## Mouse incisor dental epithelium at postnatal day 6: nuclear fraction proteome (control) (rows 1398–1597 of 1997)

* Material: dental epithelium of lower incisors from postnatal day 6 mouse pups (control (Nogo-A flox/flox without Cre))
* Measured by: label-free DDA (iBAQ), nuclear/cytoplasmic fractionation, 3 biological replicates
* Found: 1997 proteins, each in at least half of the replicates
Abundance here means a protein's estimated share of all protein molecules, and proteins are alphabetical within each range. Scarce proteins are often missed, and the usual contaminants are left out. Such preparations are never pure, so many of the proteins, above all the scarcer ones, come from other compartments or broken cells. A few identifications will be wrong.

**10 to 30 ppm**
* Abhd14b – Putative protein-lysine deacylase ABHD14B | annotated in: cytoplasm and nucleus
* Abi1 – Abl interactor 1 | annotated in: cytoplasm and nucleus
* Acadm – Medium-chain specific acyl-CoA dehydrogenase, mitochondrial | annotated in: mitochondrion
* Acads – Short-chain specific acyl-CoA dehydrogenase, mitochondrial | annotated in: mitochondrion
* Afdn – Afadin | annotated in: cell junction and adherens junction
* Akr1b8 – Aldose reductase-related protein 2 | annotated in: cytoplasm
* Aldh6a1 – Methylmalonate-semialdehyde/malonate-semialdehyde dehydrogenase [acylating], mitochondrial | annotated in: mitochondrion
* Appl1 – DCC-interacting protein 13-alpha | annotated in: early endosome membrane and nucleus
* Arcn1 – Coatomer subunit delta | annotated in: cytoplasm and Golgi
* Arl1 – ADP-ribosylation factor-like protein 1 | annotated in: Golgi and membrane
* Arpc3 – Actin-related protein 2/3 complex subunit 3 | annotated in: cytoplasm and cytoskeleton
* Atf7/Atf2 – Cyclic AMP-dependent transcription factor ATF-7 | annotated in: nucleus and nucleoplasm
* Atrx – Transcriptional regulator ATRX | annotated in: nucleus and chromosome
* Atxn2l – Ataxin-2-like protein | annotated in: membrane and cytoplasm
* Bnip3l – BCL2/adenovirus E1B 19 kDa protein-interacting protein 3-like | annotated in: nucleus and endoplasmic reticulum
* Bpifc – BPI fold-containing family C protein | annotated in: secreted
* Ccar2 – Cell cycle and apoptosis regulator protein 2 | annotated in: nucleus and cytoplasm
* Cct4 – T-complex protein 1 subunit delta | annotated in: cytoplasm and melanosome
* Cct6a – T-complex protein 1 subunit zeta | annotated in: cytoplasm
* Cd1d1 – Antigen-presenting glycoprotein CD1d1 | annotated in: cell membrane and endosome membrane
* Cd48 – CD48 antigen | annotated in: cell membrane and membrane raft
* Cdk5/Cdk1/Cdk3/… – Cyclin-dependent kinase 5 | annotated in: nucleus and cytoplasm
* Chd4 – Chromodomain-helicase-DNA-binding protein 4 | annotated in: nucleus and cytoplasm
* Chmp2a – Charged multivesicular body protein 2a | annotated in: late endosome membrane and cytoplasm
* Clptm1 – Putative lipid scramblase CLPTM1 | annotated in: membrane
* Col6a2 – Collagen alpha-2(VI) chain | annotated in: secreted and extracellular space
* Colec12 – Collectin-12 | annotated in: membrane
* Cope – Coatomer subunit epsilon | annotated in: cytoplasm and Golgi
* Copg1 – Coatomer subunit gamma-1 | annotated in: cytoplasm and cytosol
* Crtap – Cartilage-associated protein | annotated in: secreted and extracellular space
* Ddt – D-dopachrome decarboxylase | annotated in: cytoplasm
* Ddx17 – Probable ATP-dependent RNA helicase DDX17 | annotated in: nucleus and nucleolus
* Dhrs1 – Dehydrogenase/reductase SDR family member 1 | annotated in: endoplasmic reticulum
* Dlx3 – Homeobox protein DLX-3 | annotated in: nucleus and cytoplasm
* Dmp1 – Dentin matrix acidic phosphoprotein 1 | annotated in: nucleus and cytoplasm
* Dpf2 – Zinc finger protein ubi-d4 | annotated in: nucleus and cytoplasm
* Ephx1 – Epoxide hydrolase 1 | annotated in: microsome membrane and endoplasmic reticulum
* Fh – Fumarate hydratase, mitochondrial | annotated in: mitochondrion and cytoplasm
* Gatad2b – Transcriptional repressor p66-beta | annotated in: nucleus and chromosome
* Gde1 – Glycerophosphodiester phosphodiesterase 1 | annotated in: cell membrane and cytoplasmic vesicle membrane
* Glrx – Glutaredoxin-1 | annotated in: cytoplasm
* Gng12 – Guanine nucleotide-binding protein G(I)/G(S)/G(O) subunit gamma-12 | annotated in: cell membrane
* Gusb – Beta-glucuronidase | annotated in: lysosome and endoplasmic reticulum
* Hagh – Hydroxyacylglutathione hydrolase, mitochondrial | annotated in: mitochondrion and cytoplasm
* Hdac1 – Histone deacetylase 1 | annotated in: nucleus
* Hdhd3 – Haloacid dehalogenase-like hydrolase domain-containing protein 3
* Hint3 – Adenosine 5'-monophosphoramidase HINT3 | annotated in: cytoplasm and nucleus
* Ipo7 – Importin-7 | annotated in: cytoplasm and nucleus
* Itih3 – Inter-alpha-trypsin inhibitor heavy chain H3 | annotated in: secreted
* Kiaa1671 – Uncharacterized protein KIAA1671
* Lemd3 – Inner nuclear membrane protein Man1 | annotated in: nucleus
* Lgals3bp – Galectin-3-binding protein | annotated in: secreted and extracellular space
* Lss – Lanosterol synthase | annotated in: endoplasmic reticulum
* Mbd2 – Methyl-CpG-binding domain protein 2 | annotated in: nucleus and chromosome
* Mfap1b/Mfap1a – Microfibrillar-associated protein 1B | annotated in: nucleus
* Mfge8 – Lactadherin | annotated in: membrane and secreted
* Mrc1 – Macrophage mannose receptor 1 | annotated in: endosome membrane and cell membrane
* Mylk – Myosin light chain kinase, smooth muscle | annotated in: cytoplasm and cell projection
* Ncor2 – Nuclear receptor corepressor 2 | annotated in: nucleus
* Ndrg3 – Protein NDRG3
* Nes – Nestin
* Nif3l1 – NIF3-like protein 1 | annotated in: cytoplasm and nucleus
* Nipsnap2 – Protein NipSnap homolog 2 | annotated in: mitochondrion and cytoplasm
* Nsf – Vesicle-fusing ATPase | annotated in: cytoplasm
* Nt5e – 5'-nucleotidase | annotated in: cell membrane
* Nudt7 – Peroxisomal coenzyme A diphosphatase NUDT7 | annotated in: peroxisome
* Paics – Bifunctional phosphoribosylaminoimidazole carboxylase/phosphoribosylaminoimidazole succinocarboxamide synthetase
* Pcolce – Procollagen C-endopeptidase enhancer 1 | annotated in: secreted
* Phb1 – Prohibitin 1 | annotated in: mitochondrion and nucleus
* Plekho2 – Pleckstrin homology domain-containing family O member 2
* Plpp3 – Phospholipid phosphatase 3 | annotated in: cell membrane and basolateral cell membrane
* Plxdc1 – Plexin domain-containing protein 1 | annotated in: cell membrane and cell junction
* Pmvk – Phosphomevalonate kinase | annotated in: cytoplasm and cytosol
* Pnn – Pinin | annotated in: nucleus and cell junction
* Prrc2c – Protein PRRC2C | annotated in: cytoplasm and stress granule
* Psen1 – Presenilin-1 | annotated in: endoplasmic reticulum and Golgi
* Psmd2 – 26S proteasome non-ATPase regulatory subunit 2
* Psmd6 – 26S proteasome non-ATPase regulatory subunit 6
* Psph – Phosphoserine phosphatase | annotated in: cytoplasm and cytosol
* Ptgs1 – Prostaglandin G/H synthase 1 | annotated in: microsome membrane and endoplasmic reticulum
* Rab10 – Ras-related protein Rab-10 | annotated in: cytoplasmic vesicle membrane and Golgi
* Rala – Ras-related protein Ral-A | annotated in: cell membrane and cleavage furrow
* Rbm14 – RNA-binding protein 14 | annotated in: nucleus and nucleolus
* Rcc2 – Protein RCC2 | annotated in: nucleus and nucleolus
* Rpl9 – Large ribosomal subunit protein uL6 | annotated in: cytoplasm
* Sdf2 – Stromal cell-derived factor 2 | annotated in: secreted
* Sec16a – Protein transport protein Sec16A | annotated in: endoplasmic reticulum and Golgi
* Septin11 – Septin-11 | annotated in: cytoplasm and cytoskeleton
* Sf3b3 – Splicing factor 3B subunit 3 | annotated in: nucleus
* Sfxn1 – Sideroflexin-1 | annotated in: mitochondrion
* Sil1 – Nucleotide exchange factor SIL1 | annotated in: endoplasmic reticulum
* Slc16a1 – Monocarboxylate transporter 1 | annotated in: cell membrane and basolateral cell membrane
* Slc4a4 – Electrogenic sodium bicarbonate cotransporter 1 | annotated in: basolateral cell membrane and cell membrane
* Slc9b2 – Sodium/hydrogen exchanger 9B2 | annotated in: cell membrane and mitochondrion
* Snrnp70 – U1 small nuclear ribonucleoprotein 70 kDa | annotated in: nucleus and nucleoplasm
* Sp6 – Transcription factor Sp6 | annotated in: nucleus
* Spag7 – Sperm-associated antigen 7 | annotated in: nucleus
* Spryd7 – SPRY domain-containing protein 7
* Sumf2 – Inactive C-alpha-formylglycine-generating enzyme 2 | annotated in: endoplasmic reticulum
* Syap1 – Synapse-associated protein 1 | annotated in: cytoplasm and perinuclear region
* Thumpd1 – THUMP domain-containing protein 1
* Tmem30a – Cell cycle control protein 50A | annotated in: membrane and cell membrane
* Tmem87a – Transmembrane protein 87A | annotated in: cell membrane and Golgi
* Tnc – Tenascin | annotated in: secreted and extracellular space
* Trappc12 – Trafficking protein particle complex subunit 12 | annotated in: endoplasmic reticulum and nucleus
* Tufm – Elongation factor Tu, mitochondrial | annotated in: mitochondrion
* Uchl5 – Ubiquitin carboxyl-terminal hydrolase isozyme L5 | annotated in: cytoplasm and nucleus
* Uggt1 – UDP-glucose:glycoprotein glucosyltransferase 1 | annotated in: endoplasmic reticulum
* Uqcr10 – Cytochrome b-c1 complex subunit 9 | annotated in: mitochondrion
* Uso1 – General vesicular transport factor p115 | annotated in: cytoplasm and cytosol
* Vapb – Vesicle-associated membrane protein-associated protein B | annotated in: endoplasmic reticulum
* Wdr5 – WD repeat-containing protein 5 | annotated in: nucleus
* Ythdf1 – YTH domain-containing family protein 1 | annotated in: cytoplasm and p-body
* Zbtb7a – Zinc finger and BTB domain-containing protein 7A | annotated in: nucleus
* Zyx – Zyxin | annotated in: cytoplasm and cytoskeleton

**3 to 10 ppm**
* Aars1 – Alanine--tRNA ligase, cytoplasmic | annotated in: cytoplasm and nucleus
* Adam17 – Disintegrin and metalloproteinase domain-containing protein 17 | annotated in: cell membrane and secreted
* Aldh9a1 – 4-trimethylaminobutyraldehyde dehydrogenase | annotated in: cytoplasm and cytosol
* Atp1a3 – Sodium/potassium-transporting ATPase subunit alpha-3 | annotated in: cell membrane
* Atp2b4 – Plasma membrane calcium-transporting ATPase 4 | annotated in: membrane and cell projection
* Atp6v0a1 – V-type proton ATPase 116 kDa subunit a 1 | annotated in: cytoplasmic vesicle and clathrin-coated vesicle membrane
* Cacybp – Calcyclin-binding protein | annotated in: nucleus and cytoplasm
* Cct7 – T-complex protein 1 subunit eta | annotated in: cytoplasm
* Cdh11 – Cadherin-11 | annotated in: cell membrane
* Cdh2 – Cadherin-2 | annotated in: cell membrane and sarcolemma
* Cdipt – CDP-diacylglycerol--inositol 3-phosphatidyltransferase | annotated in: endoplasmic reticulum and cell membrane
* Cetn2 – Centrin-2 | annotated in: cytoplasm and cytoskeleton
* Coa7 – Cytochrome c oxidase assembly factor 7 | annotated in: mitochondrion
* Col15a1 – Collagen alpha-1(XV) chain | annotated in: secreted and extracellular space
* Col6a1 – Collagen alpha-1(VI) chain | annotated in: secreted and extracellular space
* Cops2 – COP9 signalosome complex subunit 2 | annotated in: cytoplasm and nucleus
* Coro1c – Coronin-1C | annotated in: cell membrane and cell projection
* Csrp2 – Cysteine and glycine-rich protein 2 | annotated in: nucleus
* Dnph1 – 5-hydroxymethyl-dUMP N-hydrolase | annotated in: cytoplasm and nucleus
* Eif3c – Eukaryotic translation initiation factor 3 subunit C | annotated in: cytoplasm
* Emilin1 – EMILIN-1 | annotated in: secreted and extracellular space
* Epb41l1 – Band 4.1-like protein 1 | annotated in: cytoplasm and cytoskeleton
* Eprs1 – Bifunctional glutamate/proline--tRNA ligase | annotated in: cytoplasm and cytosol
* Gdpd1 – Lysophospholipase D GDPD1 | annotated in: cytoplasm and membrane
* Gk/Gk2 – Glycerol kinase | annotated in: mitochondrion and nucleus
* Gpalpp1 – GPALPP motifs-containing protein 1
* Gspt1/Gspt2 – Eukaryotic peptide chain release factor GTP-binding subunit ERF3A
* Gtf2i – General transcription factor II-I | annotated in: cytoplasm and nucleus
* Hcfc1 – Host cell factor 1 | annotated in: nucleus and cytoplasm
* Heph – Hephaestin | annotated in: basolateral cell membrane
* Hnrnpll – Heterogeneous nuclear ribonucleoprotein L-like
* Ighg2b – Immunoglobulin heavy constant gamma 2B | annotated in: cell membrane and secreted
* Irgq – Immunity-related GTPase family Q protein | annotated in: lysosome and cytoplasmic vesicle
* Kpna4 – Importin subunit alpha-3 | annotated in: cytoplasm and nucleus
* L2hgdh – L-2-hydroxyglutarate dehydrogenase, mitochondrial | annotated in: mitochondrion
* Lsm14a – Protein LSM14 homolog A | annotated in: cytoplasm and p-body
* Mix23 – Protein MIX23
* Mtres1 – Mitochondrial transcription rescue factor 1 | annotated in: mitochondrion
* Myh9 – Myosin-9 | annotated in: cytoplasm and cytoskeleton
* Nae1 – NEDD8-activating enzyme E1 regulatory subunit | annotated in: cell membrane
* Ndufa6 – NADH dehydrogenase [ubiquinone] 1 alpha subcomplex subunit 6 | annotated in: mitochondrion
* Ndufs8 – NADH dehydrogenase [ubiquinone] iron-sulfur protein 8, mitochondrial | annotated in: mitochondrion
* Pacsin2 – Protein kinase C and casein kinase substrate in neurons protein 2 | annotated in: cytoplasm and cytoskeleton
* Parva – Alpha-parvin | annotated in: cell junction and focal adhesion
* Pecam1 – Platelet endothelial cell adhesion molecule | annotated in: cell membrane and membrane raft
* Picalm – Phosphatidylinositol-binding clathrin assembly protein | annotated in: cell membrane and membrane
* Plcd1 – 1-phosphatidylinositol 4,5-bisphosphate phosphodiesterase delta-1
* Prx – Periaxin | annotated in: cell membrane and cell junction
* Psmd1 – 26S proteasome non-ATPase regulatory subunit 1
* Psmd11 – 26S proteasome non-ATPase regulatory subunit 11
* Psmd12 – 26S proteasome non-ATPase regulatory subunit 12
* Psmd13 – 26S proteasome non-ATPase regulatory subunit 13
* Ptges2 – Prostaglandin E synthase 2 | annotated in: Golgi and nucleus
* Ptgr1 – Prostaglandin reductase 1 | annotated in: cytoplasm
* Pura – Transcriptional activator protein Pur-alpha | annotated in: nucleus
* Rai14 – Ankycorbin | annotated in: cytoplasm and cytoskeleton
* Ranbp2 – E3 SUMO-protein ligase RanBP2 | annotated in: nucleus and nuclear pore complex
* Rapgef3 – Rap guanine nucleotide exchange factor 3 | annotated in: cytoplasm and membrane
* Rbm39 – RNA-binding protein 39 | annotated in: nucleus
* Retreg3 – Reticulophagy regulator 3 | annotated in: endoplasmic reticulum
* Rtcb – RNA-splicing ligase RtcB homolog | annotated in: nucleus and cytoplasm
* S100a9 – Protein S100-A9 | annotated in: secreted and cytoplasm
* Septin8 – Septin-8 | annotated in: cytoplasm and cytoskeleton
* Serpinb8 – Serpin B8 | annotated in: cytoplasm
* Sf3b4 – Splicing factor 3B subunit 4 | annotated in: nucleus
* Smap1 – Stromal membrane-associated protein 1 | annotated in: cell membrane
* Smpdl3a – Cyclic GMP-AMP phosphodiesterase SMPDL3A | annotated in: secreted
* Smpdl3b – Acid sphingomyelinase-like phosphodiesterase 3b | annotated in: secreted and cell membrane
* Sorbs2 – Sorbin and SH3 domain-containing protein 2 | annotated in: cytoplasm and perinuclear region
* Sptbn1 – Spectrin beta chain, non-erythrocytic 1 | annotated in: cytoplasm and cytoskeleton
* Srsf6 – Serine/arginine-rich splicing factor 6 | annotated in: nucleus
* Steap3 – Metalloreductase STEAP3 | annotated in: endosome membrane
* Sugt1 – Protein SGT1 homolog | annotated in: cytoplasm and nucleus
* Sult2b1 – Sulfotransferase 2B1 | annotated in: cytoplasm and cytosol
* Tcp1 – T-complex protein 1 subunit alpha | annotated in: cytoplasm and cytosol
* Tle3 – Transducin-like enhancer protein 3 | annotated in: nucleus
* Tmx4 – Thioredoxin-related transmembrane protein 4 | annotated in: nucleus and endoplasmic reticulum
* Tomm70 – Mitochondrial import receptor subunit TOM70 | annotated in: mitochondrion
* Tor1aip1 – Torsin-1A-interacting protein 1 | annotated in: nucleus
* Tra2a – Transformer-2 protein homolog alpha | annotated in: nucleus
* Trap1 – Heat shock protein 75 kDa, mitochondrial | annotated in: mitochondrion
* Trim29 – Tripartite motif-containing protein 29 | annotated in: cytoplasm and lysosome
* Tubb6 – Tubulin beta-6 chain | annotated in: cytoplasm and cytoskeleton
* Wfs1 – Wolframin | annotated in: endoplasmic reticulum and cytoplasmic vesicle
* Znf207 – BUB3-interacting and GLEBS motif-containing protein ZNF207 | annotated in: nucleus and chromosome